== Actin-related protein 2/3 complex subunit 5-like protein (ARPC5L) in Homo sapiens (entries 1 to 298 of 896) ==

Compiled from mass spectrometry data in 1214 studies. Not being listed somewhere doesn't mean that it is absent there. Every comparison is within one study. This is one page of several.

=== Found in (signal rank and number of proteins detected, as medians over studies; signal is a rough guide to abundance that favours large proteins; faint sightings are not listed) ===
skin organoid epidermis | no. 310 of 7100 (1 study)
VL-17A cells | no. 340 of 6100 (1 study)
middle temporal gyrus | no. 300 of 3200 (1 study)
dentate gyrus | no. 400 of 4900 (1 study)
SK-MEL-2 cells | no. 460 of 6600 (1 study)
iPSC-derived dopaminergic neurons | no. 560 of 8800 (1 study)
IMR-90 cells | no. 520 of 7500 (1 study)
epidermis of skin equivalent | no. 370 of 3700 (1 study)
NIH:OVCAR-3 cells | no. 430 of 4900 (1 study)
sensorimotor cortex | no. 350 of 3200 (1 study)
stem cell-derived islets | no. 440 of 4700 (1 study)
stratum corneum | no. 420 of 3500 (1 study)
amygdala | no. 300 of 1700 (1 study)
buccal epithelial cells | no. 150 of 440 (1 study)
SW1463 cells | no. 690 of 8600 (1 study)
endothelial colony forming cells | no. 690 of 8300 (1 study)
blood outgrowth endothelial cells | no. 690 of 8300 (1 study)
cardiac endothelial cells | no. 700 of 8400 (1 study)
HK-2 cells | no. 530 of 4600 (2 studies, 380 to 680)
lymphoma cell lines | no. 750 of 9100 (1 study)
H1299 cells | no. 680 of 7300 (3 studies, 620 to 1500)
intestinal organoid monolayers (Homo sapiens with microbial community) | no. 630 of 6300 (1 study)
SK-MEL-147 cells | no. 710 of 8000 (1 study)
liver endothelial cells | no. 760 of 8400 (1 study)
OVCAR-3 cells | no. 710 of 7300 (3 studies, 710 to 2300)
choroid plexus organoids | no. 670 of 6300 (1 study)
kidney endothelial cells | no. 780 of 8500 (1 study)
brain endothelial cells | no. 790 of 8500 (1 study)
iPSC-derived endothelial cells | no. 730 of 6700 (1 study)
microglia | no. 760 of 7200 (1 study)
cholangiocytes | no. 780 of 7500 (1 study)
aortic endothelial cells | no. 710 of 6100 (2 studies, 690 to 720)
iPSC-derived midbrain progenitor cells | no. 740 of 6700 (1 study)
HSC-6 cells | no. 520 of 3200 (1 study)
cerebral cortex | no. 680 of 5500 (5 studies, 450 to 2600)
lung endothelial cells | no. 850 of 8500 (1 study)
MEG-01 cells | no. 810 of 7300 (2 studies, 670 to 940)
LP-1 cells | no. 860 of 8100 (1 study)
NCI-H23 cells | no. 700 of 5400 (2 studies, 390 to 1000)
OPM-2 cells | no. 870 of 8100 (1 study)
substantia nigra | no. 670 of 4800 (3 studies, 600 to 1700)
CaOV3 cells | no. 690 of 5000 (1 study)
DU145 cells | no. 760 of 6200 (2 studies, 590 to 940)
EGI-1 cells | no. 740 of 5800 (1 study)
SaOS-2 cells | no. 710 of 5400 (2 studies, 230 to 1200)
BT-474 cells | no. 770 of 5800 (4 studies, 440 to 1900)
lung adenocarcinoma cells | no. 850 of 7100 (2 studies, 520 to 1200)
parietal cortex | no. 610 of 3700 (1 study)
occipital cortex | no. 630 of 3800 (1 study)
temporal cortex | no. 710 of 4800 (2 studies, 580 to 840)
pancreatic cancer cells | no. 810 of 6300 (3 studies, 610 to 2500)
iPSC-derived midbrain dopaminergic neurons | no. 850 of 6800 (2 studies, 630 to 1100)
adrenal gland | no. 820 of 6300 (3 studies, 710 to 1600)
SCC-25 cells | no. 590 of 3300 (1 study)
hESC-derived organoids | no. 880 of 7200 (1 study)
1321N1 cells | no. 1100 of 11000 (1 study)
chronic lymphocytic leukemia cells | no. 660 of 3800 (3 studies, 110 to 750)
leukemic stem/progenitor cells | no. 960 of 7800 (1 study)
organotypic epidermis | no. 900 of 6700 (1 study)
peripheral blood mononuclear cells | no. 860 of 6100 (4 studies, 370 to 1400)
HGEK-16 gingival keratinocytes (Homo sapiens with Aggregatibacter aphrophilus) | no. 640 of 3300 (1 study)
melanoma | no. 960 of 7300 (3 studies, 750 to 2600)
mobilized peripheral blood CD34+ cells | no. 1000 of 8300 (1 study)
iPSC-derived macrophages | no. 750 of 4500 (4 studies, 570 to 1500)
nasal epithelium ALI culture | no. 740 of 4300 (1 study)
rectal cancer | no. 720 of 4000 (1 study)
carotid artery | no. 530 of 2200 (1 study)
limbal epithelial stem cells | no. 730 of 4100 (1 study)
MV4-11 cells | no. 910 of 6300 (6 studies, 680 to 1800)
LPS141 cells | no. 940 of 6600 (1 study)
nasal epithelium ALI culture (Homo sapiens with Severe acute respiratory syndrome coronavirus 2) | no. 760 of 4300 (1 study)
H1975 cells | no. 640 of 3000 (1 study)
PSN1 cells | no. 1100 of 8900 (1 study)
bronchoalveolar lavage fluid | no. 800 of 4600 (1 study)
hTERT RPE-1 cells | no. 1000 of 7100 (3 studies, 930 to 2600)
HGEK-16 gingival keratinocytes (Homo sapiens with Aggregatibacter aphrophilus with Aggregatibacter actinomycetemcomitans) | no. 690 of 3300 (1 study)
dorsolateral prefrontal cortex | no. 640 of 2800 (1 study)
hepatocyte-like cells | no. 690 of 3300 (1 study)
HCC1937 cells | no. 770 of 4100 (1 study)
giant cell tumor of bone cells | no. 1000 of 7000 (1 study)
ES-2 cells | no. 840 of 4800 (1 study)
MUTZ-3 cells | no. 780 of 4200 (1 study)
motor cortex | no. 670 of 3000 (1 study)
esophagus | no. 830 of 4600 (4 studies, 520 to 1800)
LN-229 cells | no. 400 of 1100 (1 study)
OCI cells | no. 660 of 2900 (1 study)
articular chondrocytes | no. 1000 of 7200 (1 study)
saliva | no. 420 of 1200 (1 study)
BLM cells | no. 1100 of 7700 (1 study)
trophectoderm-like cells | no. 1100 of 8600 (1 study)
HGEK-16 gingival keratinocytes (Homo sapiens with Aggregatibacter actinomycetemcomitans) | no. 710 of 3300 (1 study)
HGEK-16 gingival keratinocytes | no. 680 of 3100 (1 study)
temporal lobe | no. 760 of 3800 (1 study)
frontal cortex | no. 740 of 3500 (6 studies, 300 to 1600)
iPSC-derived cardiomyocyte differentiation culture | no. 830 of 4400 (1 study)
pluripotent stem cells | no. 950 of 5600 (1 study)
epithelial cells | no. 680 of 2900 (1 study)
AC16 cells | no. 1000 of 6500 (2 studies, 940 to 1100)
white matter | no. 710 of 3100 (4 studies, 630 to 1000)
HUVEC | no. 1000 of 6300 (6 studies, 610 to 1700)
ChiPS4 cells | no. 800 of 3900 (1 study)
EA.hy926 cells | no. 1100 of 7900 (2 studies, 960 to 1300)
coronary artery endothelial cells | no. 760 of 3400 (2 studies, 620 to 890)
subcutaneous adipose tissue | no. 890 of 4800 (2 studies, 840 to 940)
NT2 cells | no. 1000 of 6100 (2 studies, 860 to 1200)
2-cell embryo | no. 1000 of 6100 (1 study)
MNT-1 cells | no. 1000 of 5800 (2 studies, 550 to 1500)
DKFZ-BT40 cells | no. 990 of 5600 (1 study)
RMG-1 cells | no. 670 of 2500 (1 study)
SW480 cells | no. 1100 of 6500 (9 studies, middle half 780 to 1500)
LGG275 astrocytoma cells | no. 980 of 5300 (1 study)
CD8+ T cells | no. 690 of 2600 (3 studies, 640 to 850)
cultured adipocytes | no. 1000 of 6000 (1 study)
BEAS-2B cells | no. 970 of 5100 (2 studies, 810 to 1100)
aortic valve | no. 840 of 3800 (1 study)
dermal microvascular endothelial cells | no. 1100 of 6700 (2 studies, 540 to 1700)
memory T cells | no. 1000 of 5500 (1 study)
vertebra | no. 1000 of 5700 (1 study)
umbilical vein endothelial cells | no. 1000 of 5600 (4 studies, 520 to 1500)
Mono-Mac-6 cells | no. 1100 of 6000 (1 study)
SD-1 cells | no. 1000 of 5700 (1 study)
EBC-1 cells | no. 980 of 5000 (2 studies, 670 to 1300)
SU.86.86 cells | no. 1200 of 7900 (1 study)
HCT-15 cells | no. 1100 of 5900 (2 studies, 640 to 1500)
MOLM-13 cells | no. 980 of 4800 (4 studies, 440 to 1500)
liver metastasis | no. 1200 of 7000 (1 study)
DKFZ-BT66 cells | no. 1100 of 5700 (1 study)
brain | no. 980 of 4700 (5 studies, 280 to 1500)
T24 cells | no. 950 of 4400 (4 studies, 480 to 1400)
MM6 cells | no. 1100 of 5900 (1 study)
SEM cells | no. 1300 of 8100 (1 study)
seminal vesicle | no. 620 of 1800 (1 study)
MIA PaCa-2 cells | no. 1000 of 5100 (13 studies, middle half 900 to 1500)
Ramos cells | no. 1100 of 5500 (4 studies, 800 to 1100)
bone marrow plasma cells | no. 1000 of 4900 (2 studies, 930 to 1100)
HMEC-1 cells | no. 840 of 3300 (1 study)
SQ20B cells | no. 830 of 3200 (1 study)
head and neck squamous cell carcinoma tumor | no. 1400 of 9200 (1 study)
epidermal keratinocytes | no. 800 of 2900 (3 studies, 390 to 1800)
gastric tumor tissue immune cells | no. 600 of 1600 (1 study)
RKO cells | no. 1100 of 5600 (8 studies, middle half 1000 to 1500)
hippocampus | no. 960 of 4100 (4 studies, 740 to 1200)
pelvis | no. 1100 of 5400 (1 study)
MM.1S cells | no. 1100 of 5600 (8 studies, middle half 610 to 1700)
cartilage chondrocytes | no. 830 of 3100 (1 study)
low-grade serous ovarian carcinoma cell lines | no. 1100 of 5500 (1 study)
JeKo-1 cells | no. 1100 of 5500 (1 study)
NCI-H292 cells | no. 680 of 2000 (1 study)
glioma stem cells | no. 1400 of 8500 (2 studies, 900 to 1900)
skin tumor | no. 1200 of 6500 (1 study)
HFF-1 cells | no. 1000 of 4700 (4 studies, 870 to 2000)
double-positive cells | no. 1200 of 5800 (1 study)
A431 cells | no. 1200 of 6200 (4 studies, 790 to 3500)
luminal progenitor cells | no. 1200 of 5800 (1 study)
CD4+ T cells | no. 1100 of 5200 (4 studies, 900 to 2000)
CD8+ CAR-T cells | no. 1200 of 6400 (1 study)
MFM223 and MDA-MB-231 cells | no. 1300 of 6900 (1 study)
neural stem cells | no. 1400 of 8400 (2 studies, 1400 to 1500)
pancreatic ductal adenocarcinoma xenograft (Homo sapiens with Mus musculus) | no. 830 of 2800 (1 study)
KURAMOCHI cells | no. 1100 of 5100 (1 study)
prefrontal cortex | no. 640 of 1600 (3 studies, 500 to 3800)
dermal lymphatic endothelial cells | no. 1100 of 4600 (1 study)
KG-1a cells | no. 1200 of 6000 (1 study)
OVSAHO cells | no. 1100 of 5000 (1 study)
KM12 cells | no. 1200 of 5500 (2 studies, 1000 to 1300)
perirhinal cortex | no. 1100 of 4900 (1 study)
U-87 MG cells | no. 1100 of 5200 (4 studies, 730 to 1300)
cardiac fibroblasts | no. 900 of 3200 (2 studies, 620 to 1200)
RD cells | no. 1400 of 7700 (2 studies, 520 to 2300)
neurons | no. 1200 of 5800 (1 study)
patient-derived glioblastoma cells | no. 1000 of 4100 (1 study)
hepatic progenitor cells | no. 930 of 3400 (1 study)
MDA-MB-415 cells | no. 1000 of 4000 (1 study)
Panc-1 cells | no. 1200 of 5900 (7 studies, 760 to 2500)
bronchial epithelial cells | no. 1100 of 4600 (2 studies, 730 to 1400)
occipital artery | no. 1000 of 4200 (1 study)
telencephalic organoids | no. 1200 of 5900 (1 study)
HBEC3-KT cells | no. 1100 of 4600 (1 study)
fibroblasts | no. 1200 of 5700 (6 studies, 990 to 2500)
iPSC-derived microglia | no. 1100 of 4800 (4 studies, 550 to 1500)
exocrine pancreas | no. 1200 of 5800 (2 studies, 1000 to 1500)
A2780 cells | no. 1400 of 7300 (3 studies, 1300 to 1500)
T cells | no. 1000 of 3900 (6 studies, 430 to 1500)
HT-29 cells | no. 1400 of 7100 (6 studies, 570 to 3300)
induced regulatory T cells | no. 980 of 3500 (1 study)
bronchial epithelial cells (Homo sapiens with Severe acute respiratory syndrome coronavirus 2) | no. 1200 of 5400 (1 study)
SCC61 cells | no. 960 of 3300 (1 study)
143B cells | no. 1100 of 4500 (1 study)
jejunal enteroids | no. 1400 of 6700 (1 study)
brain microvascular endothelial cells | no. 1200 of 4900 (5 studies, 920 to 1500)
IGROV1 cells | no. 1200 of 5200 (1 study)
alveolar type 2 epithelial cells | no. 860 of 2600 (1 study)
HMy2.C1R cells | no. 1500 of 7700 (1 study)
JHOC-5 cells | no. 1400 of 6900 (2 studies, 1300 to 1500)
high-grade glioma | no. 1100 of 4600 (1 study)
jejunal mucosa | no. 1400 of 6400 (1 study)
MDA-MB-436 cells | no. 690 of 1600 (1 study)
CD3+ T cells | no. 950 of 3100 (1 study)
lentoid bodies | no. 1600 of 8700 (1 study)
neural retina | no. 490 of 810 (1 study)
iPSC-derived astrocytes | no. 1400 of 6800 (3 studies, 910 to 2300)
bronchial epithelial cells (Homo sapiens with Severe acute respiratory syndrome-related coronavirus) | no. 1300 of 5400 (1 study)
pericytes (Homo sapiens with Severe acute respiratory syndrome coronavirus 2) | no. 1400 of 6500 (1 study)
SNU-387 cells | no. 1400 of 6300 (2 studies, 1100 to 1700)
H441 cells | no. 1500 of 7600 (3 studies, 1400 to 1800)
PANC-1 and stellate cell co-culture | no. 810 of 2200 (1 study)
anus | no. 870 of 2600 (1 study)
jejunal enterocytes | no. 1400 of 6200 (1 study)
CA1 region of hippocampus | no. 1300 of 5300 (1 study)
SW620 cells | no. 1400 of 6700 (4 studies, 980 to 1900)
HUVEC-CS cells | no. 1300 of 5900 (1 study)
medulla oblongata | no. 950 of 2900 (1 study)
gastric cancer cell lines | no. 1500 of 7500 (1 study)
Purkinje cells | no. 1000 of 3400 (1 study)
tumor-associated macrophages | no. 1200 of 4700 (2 studies, 760 to 1600)
dermal fibroblasts | no. 1300 of 5700 (9 studies, middle half 690 to 1500)
MCF10A cells | no. 1400 of 6000 (8 studies, middle half 1300 to 2100)
pericytes (Homo sapiens with Human immunodeficiency virus 1 with Severe acute respiratory syndrome coronavirus 2) | no. 1400 of 6500 (1 study)
activated CD4+ T cells | no. 1000 of 3400 (1 study)
HL-60 cells | no. 1300 of 5400 (5 studies, 590 to 2200)
ovarian tumor | no. 1500 of 7300 (3 studies, 890 to 2300)
bile duct | no. 1200 of 4600 (1 study)
bone marrow | no. 1100 of 3800 (2 studies)
thyroid gland | no. 1100 of 4100 (2 studies, 940 to 1400)
umbilical cord blood | no. 840 of 2200 (1 study)
THP-1 cells (Homo sapiens with Mycobacterium marinum) | no. 990 of 3100 (1 study)
astrocytes | no. 1200 of 4800 (2 studies, 830 to 1700)
tear fluid | no. 930 of 2700 (6 studies, 700 to 1800)
iPSC-derived cardiomyocytes | no. 1200 of 4600 (8 studies, middle half 1100 to 1500)
Flp-In 293 cells | no. 1600 of 7700 (1 study)
skin fibroblasts | no. 1200 of 4100 (8 studies, middle half 1000 to 1700)
teratoma | no. 1100 of 3400 (1 study)
HFFF-TERT fibroblasts (Homo sapiens with human cytomegalovirus) | no. 1400 of 5800 (1 study)
N/TERT keratinocytes | no. 1300 of 4700 (1 study)
MCF7 cells | no. 1200 of 4400 (34 studies, middle half 790 to 1500)
astrocytes (Homo sapiens with Severe acute respiratory syndrome coronavirus 2) | no. 1400 of 5600 (1 study)
interventricular septum | no. 1400 of 5400 (1 study)
pancreas | no. 1500 of 6300 (2 studies, 760 to 2200)
SH-SY5Y cells | no. 1600 of 7300 (14 studies, middle half 1200 to 1900)
T-REx-293 cells | no. 1600 of 7100 (2 studies, 1200 to 1900)
Flp-In T-REx 293 cells | no. 1700 of 8300 (1 study)
HK-2 cells (Homo sapiens with Severe acute respiratory syndrome coronavirus 2) | no. 1200 of 4300 (1 study)
HPNE cells | no. 1300 of 4900 (1 study)
conventional CD4+ T cells | no. 1000 of 3000 (1 study)
bone marrow mesenchymal stem cells | no. 1400 of 5500 (2 studies, 1200 to 1500)
cancer-associated fibroblasts | no. 1500 of 6700 (2 studies, 1100 to 2000)
MelJuSo cells | no. 1300 of 5000 (2 studies, 740 to 1900)
NLF cells | no. 1100 of 3600 (1 study)
regulatory T cells | no. 1000 of 3100 (1 study)
entorhinal cortex | no. 1300 of 4800 (1 study)
HFF-1 cells (Homo sapiens with Monkeypox virus) | no. 1000 of 3000 (1 study)
naive T cells | no. 1400 of 5400 (1 study)
OKF6/TERT1 cells | no. 1200 of 4100 (1 study)
BT-20 cells | no. 1500 of 6000 (2 studies, 620 to 2300)
pancreatic tumor | no. 1300 of 5100 (4 studies, 940 to 1800)
glioblastoma tumor | no. 1100 of 3100 (1 study)
kidney tubular epithelial cells | no. 1800 of 9200 (1 study)
gingival crevicular fluid (Homo sapiens with microbial community) | no. 940 of 2500 (1 study)
iPSC-derived astrocytes (Homo sapiens with JC polyomavirus) | no. 1700 of 7600 (1 study)
SUM159PT cells | no. 1400 of 5600 (5 studies, 400 to 3400)
cortical organoids | no. 1400 of 5500 (2 studies, 780 to 2000)
cerebral organoids | no. 1500 of 6100 (7 studies, 720 to 2200)
astrocytes (Homo sapiens with Human immunodeficiency virus 1 with Severe acute respiratory syndrome coronavirus 2) | no. 1400 of 5600 (1 study)
heart | no. 1100 of 3100 (4 studies, 440 to 1200)
ocular surface | no. 770 of 1600 (1 study)
Calu-3 cells (Homo sapiens with Severe acute respiratory syndrome coronavirus 2) | no. 1700 of 7400 (4 studies, 1300 to 1800)
Huh-7 Lunet cells | no. 1000 of 2700 (1 study)
T47D cells | no. 1300 of 4800 (7 studies, 730 to 2500)
HaCaT cells | no. 1100 of 3200 (8 studies, middle half 1000 to 1300)
osteosarcoma cells | no. 1600 of 7100 (1 study)
gastric tumor tissue | no. 750 of 1500 (1 study)
GP2d cells | no. 1500 of 6200 (1 study)
colorectal adenoma | no. 1400 of 5200 (2 studies, 1100 to 1700)
femoral artery | no. 1200 of 3600 (1 study)
iPSC-derived myoblasts | no. 1500 of 5700 (1 study)
H1688 cells | no. 910 of 2200 (1 study)
induced pluripotent stem cells | no. 1700 of 7300 (17 studies, middle half 1100 to 2300)
oral squamous cell carcinoma | no. 1300 of 4600 (1 study)
OCI-AML3 cells | no. 1300 of 4300 (3 studies, 1200 to 1700)
MD55A3 cells | no. 1700 of 7700 (1 study)
UMRC-2 cells | no. 970 of 2400 (1 study)
germinal vesicle oocytes | no. 1500 of 6000 (1 study)
skin | no. 1200 of 3400 (9 studies, middle half 580 to 1300)
breast tumor | no. 1200 of 3700 (6 studies, 500 to 3200)
triple-negative breast cancer cells | no. 960 of 2300 (1 study)
premotor cortex | no. 1200 of 3700 (1 study)
NCI-H1975 cells | no. 1500 of 5500 (2 studies, 940 to 2100)
appendix | no. 910 of 2000 (1 study)
paraganglioma | no. 1200 of 3500 (1 study)
DAOY cells | no. 1600 of 5900 (2 studies, 770 to 2400)
Caco-2 cells | no. 1500 of 5200 (5 studies, 1100 to 4400)
tonsil | no. 1400 of 5000 (1 study)
Kasumi-1 cells | no. 1400 of 4500 (3 studies, 610 to 1800)
melanoma tumor | no. 1100 of 2700 (1 study)
Mast97 cells | no. 1900 of 8700 (1 study)
lung microvascular endothelial cells | no. 1400 of 4600 (1 study)
semen | no. 870 of 1800 (1 study)
ECRF24 cells | no. 1200 of 3300 (1 study)